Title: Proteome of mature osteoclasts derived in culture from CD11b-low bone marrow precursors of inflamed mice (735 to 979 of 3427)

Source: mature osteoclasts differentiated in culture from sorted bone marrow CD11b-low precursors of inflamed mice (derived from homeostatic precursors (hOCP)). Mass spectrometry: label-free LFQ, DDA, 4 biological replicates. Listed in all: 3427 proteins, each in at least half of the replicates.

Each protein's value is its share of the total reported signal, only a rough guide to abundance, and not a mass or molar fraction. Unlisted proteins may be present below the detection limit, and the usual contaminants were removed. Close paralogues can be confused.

Sterol carrier protein 2 (Scp2) [P32020]: 190 ppm; Histone deacetylase 2 (Hdac2) [P70288]: 190 ppm; Eukaryotic translation initiation factor 4E (Eif4e) [P63073]: 190 ppm; E3 SUMO-protein ligase RanBP2 (Ranbp2) [Q9ERU9]: 190 ppm; Y-box-binding protein 3 (Ybx3) [Q9JKB3]: 190 ppm; Adenylosuccinate lyase (Adsl) [P54822]: 180 ppm; Copper transport protein ATOX1 (Atox1) [O08997]: 180 ppm; Cullin-associated NEDD8-dissociated protein 1 (Cand1) [Q6ZQ38]: 180 ppm; Proteasome subunit alpha type-3 (Psma3) [O70435]: 180 ppm; Dynamin-like GTPase OPA1, mitochondrial (Opa1) [P58281]: 180 ppm; Small ribosomal subunit protein eS26 (Rps26) [P62855]: 180 ppm; Probable ATP-dependent RNA helicase DDX17 (Ddx17) [Q501J6]: 180 ppm; Monofunctional C1-tetrahydrofolate synthase, mitochondrial (Mthfd1l) [Q3V3R1]: 180 ppm; Peptidyl-prolyl cis-trans isomerase FKBP3 (Fkbp3) [Q62446]: 180 ppm; Alpha-ketoglutarate dehydrogenase component 4 (Kgd4) [Q9CQX8]: 180 ppm; Extended synaptotagmin-1 (Esyt1) [Q3U7R1]: 180 ppm; Dolichyl-diphosphooligosaccharide--protein glycosyltransferase subunit STT3A (Stt3a) [P46978]: 180 ppm; Chromodomain-helicase-DNA-binding protein 4 (Chd4) [Q6PDQ2]: 180 ppm; 3-hydroxyisobutyrate dehydrogenase, mitochondrial (Hibadh) [Q99L13]: 180 ppm; Spermidine synthase (Srm) [Q64674]: 180 ppm; Titin (Ttn) [A2ASS6]: 180 ppm; UV excision repair protein RAD23 homolog B (Rad23b) [P54728]: 180 ppm; Host cell factor 1 (Hcfc1) [Q61191]: 180 ppm; Adenylosuccinate synthetase isozyme 2 (Adss2) [P46664]: 180 ppm; NADH dehydrogenase [ubiquinone] 1 beta subcomplex subunit 4 (Ndufb4) [Q9CQC7]: 180 ppm; Myotrophin (Mtpn) [P62774]: 180 ppm; Elongation factor G, mitochondrial (Gfm1) [Q8K0D5]: 180 ppm.
26S proteasome non-ATPase regulatory subunit 4 (Psmd4) [O35226]: 180 ppm; Mesencephalic astrocyte-derived neurotrophic factor (Manf) [Q9CXI5]: 180 ppm; Echinoderm microtubule-associated protein-like 2 (Eml2) [Q7TNG5]: 170 ppm; Bcl-2-associated transcription factor 1 (Bclaf1) [Q8K019]: 170 ppm; FACT complex subunit SPT16 (Supt16h) [Q920B9]: 170 ppm; DNA topoisomerase 1 (Top1) [Q04750]: 170 ppm; Cytosolic acyl coenzyme A thioester hydrolase (Acot7) [Q91V12]: 170 ppm; Regulator of nonsense transcripts 1 (Upf1) [Q9EPU0]: 170 ppm; Dihydropteridine reductase (Qdpr) [Q8BVI4]: 170 ppm; RNA-binding protein 14 (Rbm14) [Q8C2Q3]: 170 ppm; OCIA domain-containing protein 1 (Ociad1) [Q9CRD0]: 170 ppm; Nesprin-2 (Syne2) [Q6ZWQ0]: 170 ppm; NADH dehydrogenase [ubiquinone] 1 alpha subcomplex subunit 13 (Ndufa13) [Q9ERS2]: 170 ppm; Large ribosomal subunit protein eL42 (Rpl36a) [P83882]: 170 ppm; Importin-7 (Ipo7) [Q9EPL8]: 170 ppm; Serine/arginine-rich splicing factor 2 (Srsf2) [Q62093]: 170 ppm; Deoxynucleoside triphosphate triphosphohydrolase SAMHD1 (Samhd1) [Q60710]: 170 ppm; aldose reductase (Akr1b10) [G5E895]: 170 ppm; Transmembrane emp24 domain-containing protein 9 (Tmed9) [Q99KF1]: 170 ppm; STE20-like serine/threonine-protein kinase (Slk) [O54988]: 170 ppm; NADH dehydrogenase [ubiquinone] flavoprotein 2, mitochondrial (Ndufv2) [Q9D6J6]: 170 ppm; Caspase-8 (Casp8) [O89110]: 170 ppm; Acidic leucine-rich nuclear phosphoprotein 32 family member B (Anp32b) [Q9EST5]: 170 ppm; DNA repair nuclease/redox regulator APEX1 (Apex1) [P28352]: 170 ppm; RuvB-like 2 (Ruvbl2) [Q9WTM5]: 170 ppm; Enoyl-CoA hydratase, mitochondrial (Echs1) [Q8BH95]: 160 ppm; Electrogenic aspartate/glutamate antiporter SLC25A13, mitochondrial (Slc25a13) [Q9QXX4]: 160 ppm.
Chromobox protein homolog 3 (Cbx3) [P23198]: 160 ppm; Src substrate cortactin (Cttn) [Q60598]: 160 ppm; Sorting nexin-5 (Snx5) [Q9D8U8]: 160 ppm; Clathrin light chain A (Clta) [O08585]: 160 ppm; Cyclin-dependent kinase 1 (Cdk1) [P11440]: 160 ppm; Cold shock domain-containing protein E1 (Csde1) [Q91W50]: 160 ppm; Peroxisomal multifunctional enzyme type 2 (Hsd17b4) [P51660]: 160 ppm; Cytochrome b-c1 complex subunit Rieske, mitochondrial (Uqcrfs1) [Q9CR68]: 160 ppm; Phosphoserine aminotransferase (Psat1) [Q99K85]: 160 ppm; 26S proteasome non-ATPase regulatory subunit 13 (Psmd13) [Q9WVJ2]: 160 ppm; Mitochondrial import receptor subunit TOM70 (Tomm70) [Q9CZW5]: 160 ppm; Glutaminase kidney isoform, mitochondrial (Gls) [D3Z7P3]: 160 ppm; Regulator of chromosome condensation (Rcc1) [Q8VE37]: 160 ppm; Mitochondrial import receptor subunit TOM40 homolog (Tomm40) [Q9QYA2]: 160 ppm; GMP synthase [glutamine-hydrolyzing] (Gmps) [Q3THK7]: 160 ppm; Presequence protease, mitochondrial (Pitrm1) [Q8K411]: 160 ppm; Small ribosomal subunit protein uS14 (Rps29) [P62274]: 160 ppm; Prostaglandin E synthase 3 (Ptges3) [Q9R0Q7]: 160 ppm; Histidine--tRNA ligase, cytoplasmic (Hars1) [Q61035]: 160 ppm; Serine/threonine-protein phosphatase PP1-gamma catalytic subunit (Ppp1cc) [P63087]: 160 ppm; Paxillin (Pxn) [Q8VI36]: 160 ppm; Poly(U)-binding-splicing factor PUF60 (Puf60) [Q3UEB3]: 160 ppm; Lamin-B2 (Lmnb2) [P21619]: 160 ppm; Protein arginine N-methyltransferase 1 (Prmt1) [Q9JIF0]: 160 ppm; Tubulin-specific chaperone A (Tbca) [P48428]: 160 ppm; RuvB-like 1 (Ruvbl1) [P60122]: 160 ppm; Transformer-2 protein homolog beta (Tra2b) [P62996]: 160 ppm.
Sideroflexin-1 (Sfxn1) [Q99JR1]: 160 ppm; Stomatin-like protein 2, mitochondrial (Stoml2) [Q99JB2]: 160 ppm; Inositol monophosphatase 1 (Impa1) [O55023]: 160 ppm; AP-3 complex subunit delta-1 (Ap3d1) [O54774]: 150 ppm; Mannosyl-oligosaccharide glucosidase (Mogs) [Q80UM7]: 150 ppm; Gasdermin-D (Gsdmd) [Q9D8T2]: 150 ppm; Poly(rC)-binding protein 2 (Pcbp2) [Q61990]: 150 ppm; Thymosin beta-4 (Tmsb4x) [P20065]: 150 ppm; Glyoxalase domain-containing protein 4 (Glod4) [Q9CPV4]: 150 ppm; La-related protein 1 (Larp1) [Q6ZQ58]: 150 ppm; Tapasin (Tapbp) [Q9R233]: 150 ppm; Cysteine and glycine-rich protein 1 (Csrp1) [P97315]: 150 ppm; Erlin-2 (Erlin2) [Q8BFZ9]: 150 ppm; Casein kinase II subunit alpha (Csnk2a1) [Q60737]: 150 ppm; H/ACA ribonucleoprotein complex subunit DKC1 (Dkc1) [Q9ESX5]: 150 ppm; Progranulin (Grn) [P28798]: 150 ppm; Serine-threonine kinase receptor-associated protein (Strap) [Q9Z1Z2]: 150 ppm; Proteasome subunit beta type-6 (Psmb6) [Q60692]: 150 ppm; Mitochondrial import receptor subunit TOM22 homolog (Tomm22) [Q9CPQ3]: 150 ppm; Metastasis-associated protein MTA2 (Mta2) [Q9R190]: 150 ppm; Myosin light chain 1/3, skeletal muscle isoform (Myl1) [P05977]: 150 ppm; Coatomer subunit zeta-1 (Copz1) [P61924]: 150 ppm; Heterogeneous nuclear ribonucleoprotein U-like protein 1 (Hnrnpul1) [Q8VDM6]: 150 ppm; Alpha-soluble NSF attachment protein (Napa) [Q9DB05]: 150 ppm; Scaffold attachment factor B1 (Safb) [D3YXK2]: 150 ppm; Translocon-associated protein subunit delta (Ssr4) [Q62186]: 150 ppm; D-3-phosphoglycerate dehydrogenase (Phgdh) [Q61753]: 150 ppm.
Protein transport protein Sec61 subunit alpha isoform 1 (Sec61a1) [P61620]: 150 ppm; Abl interactor 1 (Abi1) [Q8CBW3]: 150 ppm; Dynein light chain 1, cytoplasmic (Dynll1) [P63168]: 150 ppm; Bifunctional methylenetetrahydrofolate dehydrogenase/cyclohydrolase, mitochondrial (Mthfd2) [P18155]: 150 ppm; Membrane-associated progesterone receptor component 1 (Pgrmc1) [O55022]: 150 ppm; Glutaredoxin-related protein 5, mitochondrial (Glrx5) [Q80Y14]: 150 ppm; Aminopeptidase N (Anpep) [P97449]: 150 ppm; Neutral amino acid transporter B(0) (Slc1a5) [P51912]: 150 ppm; Glycerol-3-phosphate dehydrogenase, mitochondrial (Gpd2) [Q64521]: 140 ppm; Tropomyosin alpha-3 chain (Tpm3) [P21107]: 140 ppm; Tripeptidyl-peptidase 1 (Tpp1) [O89023]: 140 ppm; Glutathione S-transferase Mu 1 (Gstm1) [P10649]: 140 ppm; Eukaryotic translation initiation factor 5B (Eif5b) [Q05D44]: 140 ppm; Fatty acid synthase (Fasn) [P19096]: 140 ppm; Leucine-rich repeat-containing protein 47 (Lrrc47) [Q505F5]: 140 ppm; Sodium/potassium-transporting ATPase subunit beta-3 (Atp1b3) [P97370]: 140 ppm; Splicing factor 1 (Sf1) [Q64213]: 140 ppm; Small nuclear ribonucleoprotein Sm D1 (Snrpd1) [P62315]: 140 ppm; Aspartyl/asparaginyl beta-hydroxylase (Asph) [Q8BSY0]: 140 ppm; Leucine-rich repeat and calponin homology domain-containing protein 4 (Lrch4) [Q921G6]: 140 ppm; 28S rRNA (cytosine-C(5))-methyltransferase (Nop2) [Q922K7]: 140 ppm; NAD-dependent malic enzyme, mitochondrial (Me2) [Q99KE1]: 140 ppm; Cytochrome b5 (Cyb5a) [P56395]: 140 ppm; Charged multivesicular body protein 4b (Chmp4b) [Q9D8B3]: 140 ppm; Proto-oncogene vav (Vav1) [P27870]: 140 ppm; Tropomodulin-3 (Tmod3) [Q9JHJ0]: 140 ppm; Large ribosomal subunit protein eL43 (Rpl37a) [P61514]: 140 ppm.
Sodium/hydrogen exchanger 9B2 (Slc9b2) [Q5BKR2]: 140 ppm; AP-3 complex subunit beta-1 (Ap3b1) [Q9Z1T1]: 140 ppm; Anion exchange protein 2 (Slc4a2) [P13808]: 140 ppm; V-type proton ATPase subunit F (Atp6v1f) [Q9D1K2]: 140 ppm; Solute carrier family 12 member 7 (Slc12a7) [Q9WVL3]: 140 ppm; Neutral cholesterol ester hydrolase 1 (Nceh1) [Q8BLF1]: 140 ppm; Ragulator complex protein LAMTOR3 (Lamtor3) [O88653]: 140 ppm; Mitochondrial import inner membrane translocase subunit TIM44 (Timm44) [O35857]: 140 ppm; Stathmin (Stmn1) [P54227]: 140 ppm; Protein flightless-1 homolog (Flii) [Q9JJ28]: 140 ppm; Lymphocyte cytosolic protein 2 (Lcp2) [Q60787]: 130 ppm; Platelet-activating factor acetylhydrolase IB subunit beta (Pafah1b1) [P63005]: 130 ppm; ATP-dependent 6-phosphofructokinase, liver type (Pfkl) [P12382]: 130 ppm; Cathepsin S (Ctss) [O70370]: 130 ppm; Leukotriene A-4 hydrolase (Lta4h) [P24527]: 130 ppm; Eukaryotic translation initiation factor 3 subunit F (Eif3f) [Q9DCH4]: 130 ppm; Cytospin-B (Specc1) [Q5SXY1]: 130 ppm; Annexin A6 (Anxa6) [P14824]: 130 ppm; KH domain-containing, RNA-binding, signal transduction-associated protein 1 (Khdrbs1) [Q60749]: 130 ppm; Acidic leucine-rich nuclear phosphoprotein 32 family member A (Anp32a) [O35381]: 130 ppm; Ras-related protein Rab-8A (Rab8a) [P55258]: 130 ppm; Cytochrome c oxidase copper chaperone (Cox17) [P56394]: 130 ppm; Hydroxyacyl-coenzyme A dehydrogenase, mitochondrial (Hadh) [Q61425]: 130 ppm; Proteasome activator complex subunit 2 (Psme2) [P97372]: 130 ppm; V-type proton ATPase subunit S1 (Atp6ap1) [Q9R1Q9]: 130 ppm; High mobility group protein HMG-I/HMG-Y (Hmga1) [P17095]: 130 ppm; Plasma membrane calcium-transporting ATPase 1 (Atp2b1) [G5E829]: 130 ppm.
Eukaryotic translation initiation factor 2 subunit 2 (Eif2s2) [Q99L45]: 130 ppm; ARF GTPase-activating protein GIT1 (Git1) [Q68FF6]: 130 ppm; Serpin B6 (Serpinb6) [Q60854]: 130 ppm; Very-long-chain enoyl-CoA reductase (Tecr) [Q9CY27]: 130 ppm; Endoplasmic reticulum metallopeptidase 1 (Ermp1) [Q3UVK0]: 130 ppm; Microtubule-associated protein 4 (Map4) [P27546]: 130 ppm; Cytoplasmic aconitate hydratase (Aco1) [P28271]: 130 ppm; Histone H1.0 (H1-0) [P10922]: 130 ppm; Splicing factor U2AF 35 kDa subunit (U2af1/U2af1l4) [Q9D883]: 130 ppm; 26S proteasome non-ATPase regulatory subunit 14 (Psmd14) [O35593]: 130 ppm; FACT complex subunit SSRP1 (Ssrp1) [Q08943]: 130 ppm; Mitochondrial import inner membrane translocase subunit Tim13 (Timm13) [P62075]: 130 ppm; Dynamin-1-like protein (Dnm1l) [Q8K1M6]: 130 ppm; Proteasome subunit alpha type-4 (Psma4) [Q9R1P0]: 130 ppm; DnaJ homolog subfamily B member 11 (Dnajb11) [Q99KV1]: 130 ppm; Mitochondrial antiviral-signaling protein (Mavs) [Q8VCF0]: 130 ppm; Proteasome subunit beta type-3 (Psmb3) [Q9R1P1]: 130 ppm; Sulfide:quinone oxidoreductase, mitochondrial (Sqor) [Q9R112]: 130 ppm; Aldehyde dehydrogenase family 16 member A1 (Aldh16a1) [Q571I9]: 130 ppm; Exportin-1 (Xpo1) [Q6P5F9]: 130 ppm; Ezrin (Ezr) [P26040]: 130 ppm; Engulfment and cell motility protein 1 (Elmo1) [Q8BPU7]: 130 ppm; 1-phosphatidylinositol 4,5-bisphosphate phosphodiesterase gamma-2 (Plcg2) [Q8CIH5]: 130 ppm; NEDD8 ultimate buster 1 (Nub1) [P54729]: 130 ppm; Vesicle-trafficking protein SEC22b (Sec22b) [O08547]: 130 ppm; RNA cytidine acetyltransferase (Nat10) [Q8K224]: 130 ppm; Regulator of G-protein signaling 10 (Rgs10) [Q9CQE5]: 130 ppm.
Carnitine O-palmitoyltransferase 1, liver isoform (Cpt1a) [P97742]: 130 ppm; Nuclear pore complex protein Nup214 (Nup214) [Q80U93]: 130 ppm; ATP-dependent clpX-like chaperone, mitochondrial (Clpx) [Q9JHS4]: 120 ppm; N-alpha-acetyltransferase 15, NatA auxiliary subunit (Naa15) [Q80UM3]: 120 ppm; Atlastin-3 (Atl3) [Q91YH5]: 120 ppm; Actin nucleation-promoting factor WAS (Was) [P70315]: 120 ppm; NADH dehydrogenase [ubiquinone] 1 alpha subcomplex subunit 6 (Ndufa6) [Q9CQZ5]: 120 ppm; Amyloid beta A4 precursor protein-binding family B member 1-interacting protein (Apbb1ip) [Q8R5A3]: 120 ppm; Succinate--CoA ligase [ADP-forming] subunit beta, mitochondrial (Sucla2) [Q9Z2I9]: 120 ppm; Peroxisomal carnitine O-octanoyltransferase (Crot) [Q9DC50]: 120 ppm; Lysosome-associated membrane glycoprotein 1 (Lamp1) [P11438]: 120 ppm; Four and a half LIM domains protein 3 (Fhl3) [Q9R059]: 120 ppm; Apoptotic chromatin condensation inducer in the nucleus (Acin1) [Q9JIX8]: 120 ppm; Eukaryotic translation initiation factor 4 gamma 2 (Eif4g2) [Q62448]: 120 ppm; Proteasome subunit beta type-7 (Psmb7) [P70195]: 120 ppm; NHP2-like protein 1 (Snu13) [Q9D0T1]: 120 ppm; Amino acid transporter heavy chain SLC3A2 (Slc3a2) [P10852]: 120 ppm; NADH dehydrogenase [ubiquinone] 1 beta subcomplex subunit 9 (Ndufb9) [Q9CQJ8]: 120 ppm; Beta-galactosidase (Glb1) [P23780]: 120 ppm; Mitochondrial inner membrane m-AAA protease component AFG3L2 (Afg3l2) [Q8JZQ2]: 120 ppm; Sorting nexin-1 (Snx1) [Q9WV80]: 120 ppm; Nuclear factor of activated T-cells, cytoplasmic 1 (Nfatc1) [O88942]: 120 ppm; Glutamine amidotransferase-like class 1 domain-containing protein 3, mitochondrial (Gatd3) [Q9D172]: 120 ppm; Cytochrome b-c1 complex subunit 9 (Uqcr10) [Q8R1I1]: 120 ppm; Serine/threonine-protein phosphatase 2A 55 kDa regulatory subunit B alpha isoform (Ppp2r2a) [Q6P1F6]: 120 ppm; Peptidyl-prolyl cis-trans isomerase D (Ppid) [Q9CR16]: 120 ppm; Poly [ADP-ribose] polymerase 1 (Parp1) [P11103]: 120 ppm.
Cytochrome b-c1 complex subunit 6, mitochondrial (Uqcrh) [P99028]: 120 ppm; Apoptosis inhibitor 5 (Api5) [O35841]: 120 ppm; S-adenosylmethionine synthase isoform type-2 (Mat2a) [Q3THS6]: 120 ppm; Tyrosine-protein phosphatase non-receptor type 1 (Ptpn1) [P35821]: 120 ppm; ATPase family gene 2 protein homolog A (Afg2a) [Q3UMC0]: 120 ppm; S-methyl-5'-thioadenosine phosphorylase (Mtap) [Q9CQ65]: 120 ppm; Vacuolar protein sorting-associated protein 26A (Vps26a) [P40336]: 120 ppm; Isoleucine--tRNA ligase, mitochondrial (Iars2) [Q8BIJ6]: 120 ppm; Endophilin-B1 (Sh3glb1) [Q9JK48]: 120 ppm; Proteasome subunit beta type-8 (Psmb8) [P28063]: 120 ppm; ATPase family AAA domain-containing protein 3A (Atad3a) [Q925I1]: 120 ppm; Dynactin subunit 1 (Dctn1) [O08788]: 120 ppm; RAB11-binding protein RELCH (Relch) [Q148V7]: 120 ppm; ATP-binding cassette sub-family F member 1 (Abcf1) [Q6P542]: 120 ppm; NADH dehydrogenase [ubiquinone] 1 alpha subcomplex subunit 5 (Ndufa5) [Q9CPP6]: 120 ppm; H(+)/Cl(-) exchange transporter 7 (Clcn7) [O70496]: 120 ppm; Dedicator of cytokinesis protein 5 (Dock5) [B2RY04]: 120 ppm; Glia maturation factor beta (Gmfb) [Q9CQI3]: 120 ppm; Signal recognition particle subunit SRP72 (Srp72) [F8VQC1]: 120 ppm; ATP-dependent RNA helicase DDX1 (Ddx1) [Q91VR5]: 120 ppm; Serine protease HTRA2, mitochondrial (Htra2) [Q9JIY5]: 120 ppm; Glutaredoxin-3 (Glrx3) [Q9CQM9]: 120 ppm; Rho GTPase-activating protein 1 (Arhgap1) [Q5FWK3]: 120 ppm; Serrate RNA effector molecule homolog (Srrt) [Q99MR6]: 120 ppm; AP-2 complex subunit alpha-2 (Ap2a2) [P17427]: 110 ppm; Small ubiquitin-related modifier 2 (Sumo2) [P61957]: 110 ppm; Enoyl-CoA delta isomerase 1, mitochondrial (Eci1) [P42125]: 110 ppm.
Dynactin subunit 2 (Dctn2) [Q99KJ8]: 110 ppm; Rho guanine nucleotide exchange factor 1 (Arhgef1) [Q61210]: 110 ppm.